**Mbd2 Methyl-CpG-binding domain protein 2 in Mus musculus**

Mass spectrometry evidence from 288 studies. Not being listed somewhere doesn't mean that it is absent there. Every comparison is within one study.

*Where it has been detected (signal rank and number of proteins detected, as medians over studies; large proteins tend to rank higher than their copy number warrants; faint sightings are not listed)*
induced regulatory T cells: no. 800 of 3800 (1 study)
T cells: no. 1100 of 6100 (3 studies, 940 to 1500)
B cells: no. 1300 of 6000 (3 studies, 900 to 2900)
spinal cord macrophages: no. 1700 of 8400 (1 study)
natural killer cells: no. 1300 of 4600 (2 studies, 1200 to 1500)
intestinal crypts: no. 1200 of 3800 (2 studies, 1100 to 1300)
cytotoxic T cells: no. 1700 of 6600 (5 studies, 1500 to 1900)
marginal zone B cells: no. 1500 of 4900 (1 study)
splenic marginal zone B cells: no. 1500 of 4900 (1 study)
spleen B cells: no. 1600 of 5900 (2 studies, 1500 to 1700)
colon epithelium (Mus musculus with Citrobacter rodentium): no. 1700 of 6300 (1 study)
CD4+ T cells: no. 1700 of 6100 (9 studies, middle half 1300 to 2100)
blood basophils: no. 1300 of 3700 (1 study)
glomeruli: no. 2100 of 9700 (1 study)
femur: no. 1700 of 6200 (1 study)
CD8+ T cells: no. 1800 of 6600 (13 studies, middle half 1300 to 2100)
Th17 cells: no. 1500 of 4600 (2 studies)
naive CD8+ T cells: no. 1600 of 4700 (2 studies, 1300 to 1900)
macrophages: no. 1800 of 5500 (2 studies, 1700 to 1800)
bone marrow neutrophils: no. 1500 of 4000 (3 studies, 1500 to 2200)
CLU177 cells: no. 1500 of 4100 (1 study)
primary neurons: no. 2300 of 9200 (1 study)
microglia: no. 2000 of 7000 (5 studies, 1900 to 4000)
glomerular endothelial cells: no. 1600 of 4000 (1 study)
γδT17 cells: no. 1900 of 6100 (1 study)
pelvis: no. 2000 of 6100 (1 study)
activated T cells: no. 1200 of 2300 (1 study)
pancreatic cancer cells: no. 2200 of 7100 (1 study)
hepatoma cells: no. 2400 of 8600 (1 study)
splenic red pulp macrophages: no. 2100 of 6400 (1 study)
forearm bone: no. 2100 of 6400 (1 study)
activated B cells: no. 2300 of 7800 (2 studies, 2100 to 2500)
intestine: no. 2300 of 7800 (2 studies, 2200 to 2500)
thymus: no. 2400 of 7900 (2 studies, 2200 to 2500)
mast cells: no. 2200 of 6600 (1 study)
kidney glomerulus: no. 2500 of 8800 (1 study)
intestinal epithelial cells: no. 2300 of 7300 (1 study)
lung neutrophils: no. 1700 of 4000 (2 studies, 1300 to 2200)
mesangial cells: no. 1600 of 3500 (1 study)
Hoxb8-derived neutrophils: no. 1800 of 3900 (1 study)
Hepa 1-6 cells: no. 2200 of 6100 (2 studies, 1700 to 2800)
activated CD4+ T cells: no. 1900 of 4600 (2 studies, 1900 to 2000)
spleen: no. 2500 of 7500 (9 studies, middle half 2400 to 3200)
large intestine: no. 2500 of 7300 (1 study)
RAW264.7 cells: no. 2100 of 5100 (4 studies, 1100 to 2800)
liver sinusoidal endothelial cells: no. 2300 of 6500 (1 study)
forebrain excitatory neurons: no. 2000 of 4700 (1 study)
colon epithelial cells: no. 2200 of 5800 (4 studies, 1900 to 2800)
bone marrow-derived macrophages: no. 2300 of 6200 (7 studies, 2000 to 3200)
distal colon: no. 2300 of 6000 (1 study)
fetal liver HSPCs: no. 1700 of 3300 (1 study)
leukemia stem cells: no. 2300 of 6100 (2 studies, 2200 to 2500)
lung tumor: no. 2300 of 5500 (1 study)
glomerulus: no. 2200 of 5100 (4 studies, 980 to 2800)
gastric epithelial cells: no. 2100 of 4400 (1 study)
lung fibroblasts: no. 2600 of 7100 (1 study)
proximal colon: no. 2500 of 5900 (1 study)
lymph node T cells: no. 2700 of 7000 (1 study)
ileum: no. 2500 of 6100 (1 study)
muscle stem cells: no. 2500 of 5900 (2 studies, 1900 to 3100)
mIMCD-3 cells: no. 2200 of 4700 (1 study)
peritoneal macrophages: no. 2700 of 6800 (1 study)
colon: no. 3100 of 8800 (3 studies, 2500 to 3600)
bone marrow pro/pre-B cells: no. 2100 of 4200 (1 study)
AML12 cells: no. 2500 of 5600 (2 studies, 2400 to 2500)
retina: no. 2300 of 4600 (6 studies, 690 to 2700)
neural retina: no. 2600 of 6200 (2 studies, 2100 to 3200)
pre-B cells: no. 1900 of 3100 (1 study)
podocytes: no. 2500 of 5500 (2 studies, 1700 to 3300)
pancreatic islets: no. 2900 of 7200 (4 studies, 2500 to 3600)
MutuDC cells: no. 2800 of 6400 (1 study)
T-cell blasts: no. 2200 of 4100 (1 study)
activated splenocytes: no. 2500 of 5000 (1 study)
liver endothelial cells: no. 2300 of 4100 (1 study)
heart: no. 2500 of 4900 (5 studies, 2200 to 3800)
AML cells: no. 2700 of 5600 (1 study)
C2C12 myotubes: no. 2600 of 5400 (2 studies, 710 to 4600)
BMA3.1A7 cells: no. 2700 of 5500 (1 study)
MIN6 cells: no. 3300 of 8300 (1 study)
lineage-negative bone marrow cells: no. 2300 of 4000 (1 study)
MEF cells: no. 2600 of 5100 (1 study)
Th2 cells: no. 3100 of 7200 (2 studies, 2900 to 3300)
Paneth cells: no. 2500 of 4600 (1 study)
KP-1 cells: no. 2300 of 3600 (1 study)
naive CD4+ T cells: no. 2200 of 3500 (2 studies, 2000 to 2500)
J774A.1 cells: no. 2900 of 5900 (1 study)
Paneth cells (Mus musculus with Salmonella enterica): no. 2600 of 4600 (1 study)
KPK cells: no. 2300 of 3700 (1 study)
immortalized bone marrow-derived macrophages: no. 2500 of 4300 (4 studies, 1800 to 3500)
small cell lung cancer cells: no. 3000 of 5700 (1 study)
bone marrow monocytes: no. 2500 of 4100 (1 study)
lung: no. 3100 of 6300 (13 studies, middle half 2300 to 3900)
peritoneal exudate cells: no. 2700 of 4700 (1 study)
paw skin: no. 3300 of 6900 (2 studies, 2400 to 4100)
blood progenitor cells: no. 3600 of 8300 (1 study)
astrocytes: no. 3300 of 6800 (2 studies, 2400 to 4100)
small intestine epithelium: no. 2800 of 4900 (1 study)
hematopoietic progenitor cells: no. 3200 of 6600 (1 study)
preCFU-E bone marrow progenitors: no. 2700 of 4400 (1 study)
sciatic nerve: no. 3400 of 7000 (3 studies, 3100 to 3500)
Hoxb8-derived macrophages: no. 2900 of 5100 (2 studies, 2800 to 3000)
testis: no. 3800 of 8900 (2 studies, 3400 to 4300)
BV-2 cells: no. 3200 of 6200 (3 studies, 1700 to 4600)
NIH-3T3 cells: no. 3200 of 6200 (2 studies, 2900 to 3600)
fibroblasts: no. 3600 of 7900 (1 study)
preMegE bone marrow progenitors: no. 2700 of 4200 (1 study)
kidney: no. 3400 of 6600 (12 studies, middle half 2500 to 4000)
cultured microglia: no. 3500 of 7000 (1 study)
gonadal white adipocytes: no. 3600 of 7600 (1 study)
bone marrow: no. 3300 of 6200 (3 studies, 1400 to 3300)
sublingual gland: no. 2600 of 3900 (1 study)
hepatocytes: no. 3400 of 6600 (3 studies, 1800 to 4500)
gonadal adipose tissue: no. 3300 of 6400 (1 study)
subcutaneous white adipose tissue: no. 3500 of 7100 (2 studies, 2900 to 4100)
colon (Mus musculus with Citrobacter rodentium): no. 2900 of 4700 (1 study)
bone marrow inflammatory monocytes: no. 3500 of 6700 (1 study)
liver-recruited macrophages: no. 2900 of 4600 (1 study)
blood myeloid cells: no. 3300 of 6000 (1 study)
liver: no. 3500 of 6400 (26 studies, middle half 2900 to 3900)
GT1-7 cells: no. 2900 of 4200 (1 study)
ML-1 cells: no. 3700 of 7000 (1 study)
kidney medullary cells: no. 2900 of 4200 (1 study)
pancreatic cancer organoids: no. 3200 of 5100 (1 study)
midbrain: no. 3200 of 5100 (1 study)
right ventricle: no. 3200 of 4900 (1 study)
lung adenocarcinoma cells: no. 3400 of 5500 (1 study)
cardiomyocytes: no. 3500 of 5800 (2 studies, 3300 to 3700)
peritoneal mast cells: no. 3200 of 4700 (1 study)
skeletal muscle: no. 4000 of 7500 (2 studies, 3900 to 4200)
primary myoblasts: no. 3600 of 6000 (1 study)
IMG microglial cells: no. 4100 of 7700 (2 studies)
bEnd.3 cells: no. 3500 of 5600 (1 study)
stomach: no. 4100 of 7700 (3 studies, 2900 to 4400)
preosteoclasts: no. 3500 of 5600 (1 study)
intestinal organoids: no. 3500 of 5300 (2 studies, 3100 to 3900)
ovary: no. 4300 of 7900 (1 study)
pancreas: no. 4100 of 7400 (2 studies, 3800 to 4500)
LM3 cells: no. 3700 of 5800 (1 study)
cerebellum: no. 4000 of 6900 (3 studies, 3500 to 4300)
embryonic fibroblasts: no. 4000 of 6900 (12 studies, middle half 3200 to 4400)
thoracic aorta: no. 4300 of 7900 (1 study)
adipose tissue: no. 3900 of 6500 (1 study)
cancer-associated fibroblasts: no. 3600 of 5500 (1 study)
small intestine: no. 3800 of 6000 (2 studies, 3500 to 4100)
tenocytes: no. 3900 of 6200 (1 study)
dorsal root ganglion: no. 4700 of 8800 (2 studies, 4500 to 4900)
LLC cells: no. 3700 of 5500 (1 study)
cardiac outflow tract: no. 4000 of 6200 (1 study)
striatum: no. 4200 of 7000 (2 studies, 3200 to 5200)
cerebral cortex: no. 4400 of 7500 (2 studies, 4000 to 4700)
Neuro-2a cells: no. 4300 of 7200 (2 studies, 4300 to 4400)
brain: no. 4700 of 8300 (5 studies, 1200 to 6900)
B16-F10 cells: no. 4400 of 7400 (1 study)
brain endothelial cells: no. 4100 of 6400 (2 studies, 3300 to 4900)
E0771 cells: no. 4200 of 6000 (1 study)
spermatogonia: no. 4700 of 7300 (1 study)
hippocampus: no. 5100 of 8400 (1 study)
kidney tubules: no. 4600 of 6600 (1 study)
cortical neurons: no. 5700 of 8600 (1 study)
subcutaneous adipose tissue: no. 6000 of 8700 (1 study)
visceral adipose tissue: no. 6000 of 8700 (1 study)

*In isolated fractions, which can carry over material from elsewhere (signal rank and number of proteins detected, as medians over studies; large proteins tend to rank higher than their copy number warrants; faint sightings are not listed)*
embryonic fibroblasts, chromatin gradient fraction 2: no. 190 of 1900 (1 study)
forebrain excitatory neurons, nucleus: no. 610 of 2100 (1 study)
C2C12 cells, nucleus: no. 1600 of 5800 (1 study)
kidney, nuclear extract: no. 2000 of 7200 (1 study)

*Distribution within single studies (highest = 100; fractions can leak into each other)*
microglia 100, cultured microglia 23, BV-2 cells 15
large intestine 100, lung 81, subcutaneous white adipose tissue 81, stomach 80, down to brain 35
sciatic nerve 100, paw skin 59, dorsal root ganglion 54, dorsal spinal cord 33

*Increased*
DSS colitis day 10 vs healthy, in decellularized extracellular matrix of colon from mice: 1.7-fold (n=5)
wild-type C. rodentium-attached cells (6 dpi) vs uninfected, in EpCAM+ colonic epithelial cells sorted from distal colon of C57BL/6 mice: 1.3-fold (n=3)
CRM12 C. rodentium-attached cells (6 dpi) vs uninfected, in EpCAM+ colonic epithelial cells sorted from distal colon of C57BL/6 mice: 1.5-fold (n=3)
CYLD-deficient vs wild-type, day 3 of reprogramming, in mouse embryonic fibroblasts and early iPSC colonies during reprogramming with Yamanaka factors: 1.5-fold (n=3)
CYLD-deficient vs wild-type, day 4 of reprogramming, in mouse embryonic fibroblasts and early iPSC colonies during reprogramming with Yamanaka factors: 1.7-fold (n=3)
day 4 neutrophils vs day 0 progenitors, control cells, in neutrophils differentiated from mouse Hoxb8 cells for 4 days vs mouse Hoxb8 cell-derived progenitors, before differentiation: 4-fold (n=3)
wild-type Citrobacter rodentium infection vs uninfected, in intestinal epithelial cells isolated from the colon of mice: 1.3-fold (n=2)
advanced NASH (fibrotic) vs normal, in liver of mice: 3.2-fold (n=8)
IgE and IL-4 vs untreated, in cultured primary mouse mast cells: 1.5-fold (n=4)
APP NL-G-F knock-in vs wild type, 12 months old, in CD11b-positive microglia isolated from cerebrum of mice: 1.5-fold (n=3)
round spermatids vs late diplotene spermatocytes, in sorted male germ cells from mouse testis: 1.9-fold (n=3)
zygotene vs leptotene spermatocytes, in sorted male germ cells from mouse testis: 1.8-fold (n=3)

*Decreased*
LPS + IL-4 stimulation vs naive, in primary B cells from mouse lymph nodes, activated in culture: 3.3-fold (n=3)
LPS and IL-4 (24 h) vs naive, in CD19+ B cells sorted from lymph nodes of adult C57BL/6 mice: 1.6-fold (n=3)
anti-CD40 + IL-4 (40 h) vs naive, in B cells purified from lymph nodes of adult C57BL/6 mice: 2.2-fold (n=3)
anti-IgM (40 h) vs naive, in B cells purified from lymph nodes of adult C57BL/6 mice: 1.9-fold (n=3)
anti-IgM + anti-CD40 (40 h) vs naive, in B cells purified from lymph nodes of adult C57BL/6 mice: 2.2-fold (n=3)
anti-IgM + anti-CD40 + IL-4 (40 h) vs naive, in B cells purified from lymph nodes of adult C57BL/6 mice: 2.4-fold (n=3)
anti-IgM + IL-4 (40 h) vs naive, in B cells purified from lymph nodes of adult C57BL/6 mice: 2.5-fold (n=3)
GATA-2 -77 enhancer mutant vs wild type, in FACS-sorted blood progenitor cells from mice: 1.7-fold (n=3)
Compound 27 Elovl1 inhibitor (7 days) vs vehicle, in membrane fraction of bone marrow cells from INR leukemic mice co-cultured with bone marrow endothelial cells: 1.9-fold (n=3)
leukemia with homozygous mutant IL7R vs control pro/pre-B cells, in sorted CD45-intermediate B220-intermediate IgM-negative pro- and pre-B cell precursors from bone marrow of mice: 1.6-fold (n=3)
CD3/CD28 activation for 48 h vs non-stimulated, empty vector, in primary CD4+ T cells from mice transduced with an empty vector: 1.6-fold (n=4)
CD3/CD28 stimulation for 48 h vs not stimulated, Foxk1 knockout, in CD8+ T cells from wild-type mice: 1.9-fold (n=4)
DSS colitis day 80 vs healthy, in decellularized extracellular matrix of colon from mice: 2.6-fold (n=5)
24 h activation with anti-CD3/CD28 vs resting, young mice, in naive CD4+ T cells purified from spleens of mice: 1.5-fold (n=3)
beta-cell Vps41 knockout vs floxed control, in pancreatic islets of female mice: 2.2-fold (n=3)
early pachytene vs zygotene spermatocytes, in sorted male germ cells from mouse testis: 2.3-fold (n=3)

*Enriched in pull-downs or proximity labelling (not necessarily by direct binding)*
HA-IKZF1 wild-type pull-down vs control cells pull-down, in anti-HA pull-downs from mouse B3 pre-B cells: 210-fold (n=3)
HDAC1-FLAG pull-down vs control pull-down, in anti-FLAG pull-downs from mouse embryonic fibroblasts: quantified only in HDAC1-FLAG (n=4)
Mta2-GFP pull-down vs untagged control pull-down, in anti-GFP pull-downs from nuclear extracts of mouse E14 embryonic stem cells: 300-fold (n=3, technical repeats)
Mta2-GFP pull-down vs untagged control pull-down, both after Mbd3 deletion, in anti-GFP pull-downs from nuclear extracts of mouse E14 embryonic stem cells: 580-fold (n=3, technical repeats)
Mta3-FLAG pull-down vs untagged control pull-down, in anti-FLAG pull-downs from nuclear extracts of mouse E14 embryonic stem cells: quantified only in Mta3 bait (n=3, technical repeats)
Mta3-FLAG pull-down vs untagged control pull-down, both after Mbd3 deletion, in anti-FLAG pull-downs from nuclear extracts of mouse E14 embryonic stem cells: quantified only in Mta3 bait Mbd3 deleted (n=3, technical repeats)
biotin-MBD2a pull-down vs control pull-down, in streptavidin pull-downs from nuclear extracts of mouse embryonic stem cells: 350-fold (n=3)
wild-type HDAC1-Flag pull-down vs no-rescue control pull-down, in anti-FLAG pull-downs from Hdac1/2 double-knockout mouse embryonic stem cells: quantified only in HDAC1 WT (n=4)
PROX1 pull-down vs control IgG, in anti-PROX1 and control IgG chromatin pull-downs from crosslinked nuclear extracts of liver of adult C57BL/6N mice: 2.7-fold (n=4)

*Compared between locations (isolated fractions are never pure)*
nucleus vs whole cell input, in mouse neural stem cells: 14-fold higher (n=4)
TIS vs parental cell lysate, in Mus musculus T-cell blasts: 76-fold lower (n=3)
exosomes vs parental cell lysate, in Mus musculus T-cell blasts: 3.7-fold lower (n=3)

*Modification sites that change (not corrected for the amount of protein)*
S410 phosphorylation (Q9Z2E1): chronic insulin vs untreated, both insulin-stimulated, in mouse 3T3-L1 adipocytes differentiated in culture: 1.7-fold higher (n=4)
S410 phosphorylation (Q9Z2E1): dexamethasone vs untreated, both insulin-stimulated, in mouse 3T3-L1 adipocytes differentiated in culture: 1.6-fold higher (n=4)
S410 phosphorylation (Q9Z2E1): JAK2 V617F vs wild-type JAK2, both untreated, in mouse Ba/F3 pro-B cells expressing JAK2: quantified only in WT untreated (n=4)
S410 phosphorylation (Q9Z2E1): ErbB2 knock-in with ERRα knockout vs wild type, in hearts of 15-week-old male FVB mice: quantified only in KI:KO (n=5)